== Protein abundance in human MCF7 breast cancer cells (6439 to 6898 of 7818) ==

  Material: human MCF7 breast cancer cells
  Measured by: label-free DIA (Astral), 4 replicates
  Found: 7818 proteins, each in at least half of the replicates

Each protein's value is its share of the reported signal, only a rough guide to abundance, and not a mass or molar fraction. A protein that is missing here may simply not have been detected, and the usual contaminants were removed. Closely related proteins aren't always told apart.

SEPSECS: 3.8 ppm; MND1: 3.8 ppm; LIN54: 3.8 ppm; TCIRG1: 3.8 ppm; RAB20: 3.8 ppm; LENG8: 3.8 ppm; TET2: 3.8 ppm, seen in 2 of 4; MEX3D: 3.8 ppm; OSGEPL1: 3.8 ppm; POGLUT2: 3.8 ppm; RBCK1: 3.8 ppm; PNPLA8: 3.8 ppm; TMEM120A: 3.8 ppm; BTN2A1: 3.8 ppm, seen in 3 of 4; SDC4: 3.8 ppm; COMMD8: 3.8 ppm; PLEKHA2: 3.8 ppm; GRB7: 3.8 ppm; PDRG1: 3.8 ppm; PLEKHG2: 3.8 ppm; SIPA1L3: 3.8 ppm.
ZNF446: 3.8 ppm, seen in 3 of 4; TMEM30B: 3.8 ppm, seen in 2 of 4; ELF2: 3.8 ppm; CYTH1: 3.7 ppm; CASTOR1: 3.7 ppm, seen in 3 of 4; MUC5AC: 3.7 ppm; NRIP1: 3.7 ppm; MTX3: 3.7 ppm; CERCAM: 3.7 ppm; ZNF516: 3.7 ppm; RDH10: 3.7 ppm; SASS6: 3.7 ppm; EPHB2: 3.7 ppm; ZBTB10: 3.7 ppm; CEP250: 3.7 ppm; RNF149: 3.7 ppm; SEC11C: 3.7 ppm; MRTFA: 3.7 ppm; EOGT: 3.7 ppm; MTFR2: 3.7 ppm, seen in 3 of 4; RBP7: 3.7 ppm.
IBTK: 3.7 ppm; OXNAD1: 3.7 ppm; SH3BGRL2: 3.7 ppm, seen in 3 of 4; CSNK1E: 3.7 ppm; HJURP: 3.7 ppm; CLSPN: 3.7 ppm; AHR: 3.7 ppm; TMEM68: 3.7 ppm; MTNAP1: 3.7 ppm; PHLDA1: 3.7 ppm, seen in 2 of 4; JMY: 3.7 ppm; GPAT3: 3.7 ppm; CHPF2: 3.7 ppm; UGGT2: 3.7 ppm, seen in 2 of 4; WDR48: 3.7 ppm; XRCC3: 3.7 ppm; NRBF2: 3.6 ppm; RPAP2: 3.6 ppm; AKR1D1: 3.6 ppm, seen in 2 of 4; SCAI: 3.6 ppm; SELENOH: 3.6 ppm.
KPTN: 3.6 ppm; FREM2: 3.6 ppm; RSPRY1: 3.6 ppm; ABRACL: 3.6 ppm; SUMO1: 3.6 ppm, seen in 3 of 4; GPR108: 3.6 ppm; ZFY/ZFX: 3.6 ppm; CCDC71L: 3.6 ppm; ENTPD5: 3.6 ppm; TBCEL: 3.6 ppm; PTER: 3.6 ppm; MINK1: 3.6 ppm; FANCA: 3.6 ppm; RMI1: 3.6 ppm; PIP4P2: 3.6 ppm; MAFG: 3.6 ppm, seen in 3 of 4; TAPT1: 3.6 ppm; SHROOM3: 3.6 ppm; TMEM181: 3.6 ppm; WDCP: 3.6 ppm; C1orf52: 3.6 ppm.
MAD2L2: 3.6 ppm; KCTD18: 3.6 ppm; ARSA: 3.5 ppm; ASDURF: 3.5 ppm; SEPTIN3: 3.5 ppm; MYADM: 3.5 ppm; ZNF710: 3.5 ppm; ARID4B: 3.5 ppm; CWC25: 3.5 ppm; PMM1: 3.5 ppm; CNOT6L: 3.5 ppm; CLOCK: 3.5 ppm; NFX1: 3.5 ppm; SH3BP5: 3.5 ppm, seen in 3 of 4; RAB3B: 3.5 ppm, seen in 3 of 4; PLXNA1: 3.5 ppm; ZNF689: 3.5 ppm; AP5M1: 3.5 ppm, seen in 3 of 4; MTMR4: 3.5 ppm; PXMP4: 3.5 ppm; USP40: 3.5 ppm.
CCDC102A: 3.5 ppm, seen in 3 of 4; MED22: 3.5 ppm; SC5D: 3.5 ppm, seen in 3 of 4; SLC41A3: 3.5 ppm; AMBRA1: 3.5 ppm; TBC1D20: 3.5 ppm; CDS1: 3.5 ppm; FITM2: 3.5 ppm; RARG: 3.5 ppm; MALT1: 3.5 ppm, seen in 3 of 4; KMT2C: 3.5 ppm; FIRRM: 3.5 ppm; NFYC: 3.5 ppm; PPP1R16A: 3.5 ppm; MIS18BP1: 3.4 ppm; RNF4: 3.4 ppm, seen in 3 of 4; SIX5: 3.4 ppm; ZDHHC6: 3.4 ppm; WRAP73: 3.4 ppm; MBTD1: 3.4 ppm; POC5: 3.4 ppm.
DPP8: 3.4 ppm; JRK: 3.4 ppm; ZNF444: 3.4 ppm; MAN2C1: 3.4 ppm; SLC17A5: 3.4 ppm; RAPGEF1: 3.4 ppm; CDK18: 3.4 ppm, seen in 3 of 4; SLC16A6: 3.4 ppm, seen in 2 of 4; METTL18: 3.4 ppm; FBXW11: 3.4 ppm; FAAP100: 3.4 ppm; TRIM5: 3.4 ppm, seen in 3 of 4; IL17RA: 3.4 ppm; CD320: 3.4 ppm, seen in 2 of 4; STYX: 3.4 ppm; NOCT: 3.4 ppm; TRPC4AP: 3.4 ppm; SDC1: 3.4 ppm; CSRP2: 3.4 ppm; TTC38: 3.4 ppm; RASSF8: 3.3 ppm.
ANKRD13D: 3.3 ppm, seen in 3 of 4; RAB28: 3.3 ppm, seen in 3 of 4; FUT11: 3.3 ppm; NDOR1: 3.3 ppm; JUN: 3.3 ppm, seen in 3 of 4; CENPQ: 3.3 ppm; IQSEC2: 3.3 ppm; CHD7: 3.3 ppm; WIPF1: 3.3 ppm, seen in 3 of 4; ZDHHC21: 3.3 ppm; GDPGP1: 3.3 ppm, seen in 2 of 4; PCMTD2: 3.3 ppm; ZCCHC7: 3.3 ppm; OTUD5: 3.3 ppm, seen in 3 of 4; TMEM54: 3.3 ppm, seen in 3 of 4; P4HTM: 3.3 ppm; SNTA1: 3.3 ppm, seen in 3 of 4; PRMT9: 3.3 ppm; PHF12: 3.3 ppm; FRRS1L: 3.3 ppm, seen in 3 of 4; ATP2C2: 3.3 ppm.
TCF12: 3.3 ppm; TEX30: 3.3 ppm, seen in 2 of 4; ZBTB9: 3.3 ppm; CENPE: 3.3 ppm, seen in 3 of 4; HELB: 3.3 ppm; EFCAB14: 3.3 ppm; FAM118A: 3.3 ppm; TTC39B: 3.3 ppm; PEX19: 3.3 ppm; ATG13: 3.3 ppm; STX2: 3.3 ppm, seen in 3 of 4; CENPS: 3.3 ppm; FBXW8: 3.3 ppm, seen in 3 of 4; TMEM179B: 3.3 ppm, seen in 2 of 4; PLEK2: 3.3 ppm; MED13L: 3.3 ppm; KLHDC2: 3.3 ppm; BIRC5: 3.3 ppm; ARF3: 3.2 ppm; SLC35B3: 3.2 ppm, seen in 2 of 4; TP53: 3.2 ppm, seen in 3 of 4.
ESPL1: 3.2 ppm; PBX1: 3.2 ppm; TNRC18: 3.2 ppm; JMJD1C: 3.2 ppm; CNST: 3.2 ppm; PTPN21: 3.2 ppm; SAC3D1: 3.2 ppm; TMEM126B: 3.2 ppm; UBE3B: 3.2 ppm; SERPINB8: 3.2 ppm; ANKRD44: 3.2 ppm; CADM4: 3.2 ppm; ZHX1: 3.2 ppm; PDE5A: 3.2 ppm; MINDY1: 3.2 ppm; RAD51B: 3.2 ppm; COL5A2: 3.2 ppm; PABIR2: 3.2 ppm, seen in 3 of 4; GPSM2: 3.2 ppm, seen in 2 of 4; NIPA1: 3.2 ppm; LDHD: 3.2 ppm.
SNX21: 3.2 ppm; PRR15: 3.2 ppm; TRAM2: 3.2 ppm, seen in 3 of 4; ILRUN: 3.2 ppm; MID1IP1: 3.2 ppm, seen in 3 of 4; MSL1: 3.2 ppm; UBN2: 3.1 ppm; TSEN15: 3.1 ppm; DGKQ: 3.1 ppm; NEK4: 3.1 ppm; RPP21: 3.1 ppm; MT-ATP6: 3.1 ppm, seen in 3 of 4; MID2: 3.1 ppm; BCAR3: 3.1 ppm; GID4: 3.1 ppm, seen in 3 of 4; FBXW5: 3.1 ppm; POLR1E: 3.1 ppm; LRRC8D: 3.1 ppm; LRATD1: 3.1 ppm; NDUFB1: 3.1 ppm; GAS2L1: 3.1 ppm.
LPCAT4: 3.1 ppm; ABCA3: 3.1 ppm; MBLAC2: 3.1 ppm; PPP3CC: 3.1 ppm; PANK3: 3.1 ppm; SPRYD3: 3.1 ppm; TANK: 3.1 ppm; SPOP: 3.1 ppm; EXOG: 3.1 ppm; NRP1: 3.1 ppm; GPN3: 3.1 ppm; ZNF106: 3.1 ppm; SMIM1: 3.1 ppm; DGKH: 3.1 ppm; SUSD2: 3.1 ppm; DEGS1: 3.1 ppm; PLXDC2: 3.1 ppm; C1GALT1: 3.1 ppm; HSPA12A: 3.1 ppm; CDC7: 3 ppm; COX6A1: 3 ppm, seen in 3 of 4.
CENPP: 3 ppm; ANKRD11: 3 ppm; MCF2L: 3 ppm; BUB1: 3 ppm; LYRM1: 3 ppm; ITPKA: 3 ppm; SFR1: 3 ppm; SPNS1: 3 ppm; OSTM1: 3 ppm, seen in 2 of 4; ANGEL2: 3 ppm; RRN3: 3 ppm, seen in 3 of 4; SSBP3: 3 ppm; GLRX: 3 ppm; CEP44: 3 ppm, seen in 3 of 4; PGPEP1: 3 ppm, seen in 3 of 4; PEX6: 3 ppm, seen in 3 of 4; TADA1: 3 ppm; PHLDB1: 3 ppm; CEP76: 3 ppm, seen in 3 of 4; IRF6: 3 ppm, seen in 3 of 4; FPGT: 3 ppm, seen in 3 of 4.
ZNF652: 3 ppm; BATF: 3 ppm, seen in 3 of 4; CLUAP1: 3 ppm; IFT122: 3 ppm; ENTR1: 3 ppm; KLHL42: 3 ppm; RUSC1: 3 ppm; CADM1: 2.9 ppm, seen in 3 of 4; ISY1: 2.9 ppm; POU2F1: 2.9 ppm; DNA2: 2.9 ppm, seen in 3 of 4; AMMECR1L: 2.9 ppm; SNRNP48: 2.9 ppm; ATRIP: 2.9 ppm; PYROXD1: 2.9 ppm; YAF2: 2.9 ppm; JADE3: 2.9 ppm, seen in 3 of 4; TNFRSF10B: 2.9 ppm; RALGPS2: 2.9 ppm; ZMYM1: 2.9 ppm; TMEM177: 2.9 ppm.
UBAP1: 2.9 ppm; UBE3D: 2.9 ppm; CDC42EP1: 2.9 ppm; RUFY3: 2.9 ppm; PLXNA3: 2.9 ppm; RECQL4: 2.9 ppm; PRPF40B: 2.9 ppm; SEC14L2: 2.9 ppm; NCS1: 2.9 ppm, seen in 3 of 4; POMGNT2: 2.9 ppm, seen in 3 of 4; ZNF654: 2.9 ppm; MEX3C: 2.9 ppm; SESTD1: 2.9 ppm; RETREG2: 2.9 ppm; DENND4B: 2.9 ppm, seen in 3 of 4; NAF1: 2.9 ppm; EPC2: 2.9 ppm; ZFPM1: 2.9 ppm; ZNF564: 2.8 ppm, seen in 2 of 4; PMS1: 2.8 ppm; CACNG4: 2.8 ppm.
RNF34: 2.8 ppm; KIF18A: 2.8 ppm, seen in 3 of 4; TAGLN3: 2.8 ppm; C11orf54: 2.8 ppm; CCNL1: 2.8 ppm; SMIM20: 2.8 ppm; METTL9: 2.8 ppm; KRIT1: 2.8 ppm; ZNRF1: 2.8 ppm; SIX4: 2.8 ppm; ZNG1B/ZNG1A: 2.8 ppm; SETD1B: 2.8 ppm, seen in 3 of 4; LYPD3: 2.8 ppm, seen in 2 of 4; CYSTM1: 2.8 ppm; ARFIP2: 2.8 ppm; TTC9C: 2.8 ppm, seen in 2 of 4; KANSL2: 2.8 ppm; PSMG4: 2.8 ppm, seen in 2 of 4; MAST2: 2.8 ppm; C7orf25: 2.8 ppm; WHAMM: 2.8 ppm, seen in 3 of 4.
RIGI: 2.8 ppm; MAP2K6: 2.8 ppm; B3GNT3: 2.8 ppm; PAFAH2: 2.8 ppm; FBXO42: 2.8 ppm; ITPKB: 2.8 ppm, seen in 3 of 4; SLC25A46: 2.8 ppm; PRDM15: 2.8 ppm; WWC1: 2.7 ppm; MAPK8: 2.7 ppm, seen in 2 of 4; NOL4L: 2.7 ppm; RABGAP1L: 2.7 ppm; ESCO2: 2.7 ppm; KIF18B: 2.7 ppm; FAM168A: 2.7 ppm; DAB2IP: 2.7 ppm; NSD1: 2.7 ppm; TULP3: 2.7 ppm, seen in 2 of 4; SKA3: 2.7 ppm; SIPA1L2: 2.7 ppm; TM7SF3: 2.7 ppm, seen in 2 of 4.
PBRM1: 2.7 ppm, seen in 3 of 4; C1GALT1C1: 2.7 ppm; TARS3: 2.7 ppm; ZKSCAN8: 2.7 ppm; DROSHA: 2.7 ppm; COL18A1: 2.7 ppm; TFDP1: 2.7 ppm; NGRN: 2.7 ppm; FIG4: 2.7 ppm; MAPK7: 2.7 ppm; ENGASE: 2.7 ppm; ARHGAP19: 2.7 ppm, seen in 3 of 4; TBC1D22B: 2.7 ppm; RAVER2: 2.7 ppm; NOTCH2: 2.7 ppm; ZNF691: 2.7 ppm, seen in 3 of 4; IDUA: 2.7 ppm; SLC38A7: 2.7 ppm; RPUSD4: 2.7 ppm, seen in 3 of 4; PCDH1: 2.7 ppm; MAP3K6: 2.6 ppm.
WDSUB1: 2.6 ppm; FRK: 2.6 ppm, seen in 3 of 4; DCAF16: 2.6 ppm, seen in 2 of 4; BACH1: 2.6 ppm; ATG4C: 2.6 ppm, seen in 3 of 4; EIF4EBP2: 2.6 ppm, seen in 3 of 4; FIZ1: 2.6 ppm; ATG4A: 2.6 ppm, seen in 3 of 4; PANK2: 2.6 ppm; COX14: 2.6 ppm, seen in 2 of 4; OPHN1: 2.6 ppm; FKBP14: 2.6 ppm, seen in 3 of 4; NCOA2: 2.6 ppm; DDHD2: 2.6 ppm; FBRS: 2.6 ppm; SNX13: 2.6 ppm; PLEKHA3: 2.6 ppm; ZFAND5: 2.6 ppm; ANLN: 2.6 ppm, seen in 3 of 4; SPIRE1: 2.6 ppm; HAUS1: 2.6 ppm.
RAB11FIP5: 2.6 ppm, seen in 3 of 4; ASPM: 2.6 ppm, seen in 2 of 4; REXO1: 2.6 ppm; CUL9: 2.6 ppm; TMEM53: 2.6 ppm, seen in 3 of 4; BBX: 2.6 ppm; ADNP2: 2.6 ppm; KANK1: 2.6 ppm, seen in 3 of 4; OCC1: 2.6 ppm, seen in 3 of 4; LIAS: 2.6 ppm, seen in 2 of 4; CFAP418: 2.6 ppm, seen in 2 of 4; MNX1: 2.6 ppm; CAMK1D: 2.6 ppm, seen in 3 of 4; SCAPER: 2.6 ppm, seen in 3 of 4; TTC33: 2.6 ppm; NKIRAS1: 2.6 ppm; ZMIZ2: 2.6 ppm; AGO4/AGO3/AGO1: 2.6 ppm, seen in 2 of 4; PRKCE: 2.5 ppm; ATP13A3: 2.5 ppm; RNF216: 2.5 ppm.
CRCP: 2.5 ppm, seen in 3 of 4; POMK: 2.5 ppm; ATP6V0A4: 2.5 ppm; TAF8: 2.5 ppm; ETV3: 2.5 ppm; MBTPS1: 2.5 ppm, seen in 3 of 4; ZFP62: 2.5 ppm; BPGM: 2.5 ppm; ATAD3B: 2.5 ppm, seen in 3 of 4; ALKBH6: 2.5 ppm; UBN1: 2.5 ppm; RLF: 2.5 ppm; ZNF644: 2.5 ppm; MCM10: 2.5 ppm; FAM118B: 2.5 ppm, seen in 2 of 4; PSRC1: 2.5 ppm; CLCNKB: 2.5 ppm, seen in 2 of 4; PPM1E: 2.5 ppm; PDE8A: 2.5 ppm; TRMT2B: 2.5 ppm; TLCD1: 2.5 ppm, seen in 3 of 4.
TCEANC2: 2.5 ppm, seen in 2 of 4; CCDC91: 2.5 ppm; FER: 2.5 ppm, seen in 3 of 4; MANEA: 2.5 ppm; DYNC2I1: 2.5 ppm, seen in 3 of 4; TMEM51: 2.5 ppm; IFT172: 2.5 ppm; MIEF1: 2.4 ppm, seen in 3 of 4; GEN1: 2.4 ppm; CCNE2: 2.4 ppm, seen in 3 of 4; RASA2: 2.4 ppm, seen in 3 of 4; ITGB1BP1: 2.4 ppm; CTIF: 2.4 ppm, seen in 3 of 4; POLL: 2.4 ppm; MID1: 2.4 ppm, seen in 3 of 4; IQCB1: 2.4 ppm; TERF1: 2.4 ppm; SFXN5: 2.4 ppm; ANKIB1: 2.4 ppm.